# G1U654 nicotinate phosphoribosyltransferase, Oryctolagus cuniculus

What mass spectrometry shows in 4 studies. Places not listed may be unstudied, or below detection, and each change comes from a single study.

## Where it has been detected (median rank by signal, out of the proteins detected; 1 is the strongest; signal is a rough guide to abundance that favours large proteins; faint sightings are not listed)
seminal plasma; rank 140 of 390 (1 study)
liver; rank 340 of 800 (3 studies, 320 to 500)
liver (Oryctolagus cuniculus with Rabbit haemorrhagic disease virus); rank 490 of 1200 (1 study)